# tadA, tRNA-specific adenosine deaminase in Staphylococcus aureus [A0A0H2XFN7]

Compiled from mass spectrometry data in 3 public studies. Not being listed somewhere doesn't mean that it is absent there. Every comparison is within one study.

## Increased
monensin-resistant mutant 2 vs susceptible parent strain, in Staphylococcus aureus USA300 JE2 strains grown in Mueller-Hinton broth: 1.3-fold (n=2)

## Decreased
crizotinib (0.5x MIC, 2 h) vs untreated, in S. aureus Newman cultured in TSB: 1.7-fold (n=3)
growth in milk vs growth on BHI, in Staphylococcus aureus JE2 (MRSA) cultures grown on agar: quantified only in BHI (n=5)
growth in milk vs growth on bovine serum, in Staphylococcus aureus JE2 (MRSA) cultures grown on agar: quantified only in Serum (n=5)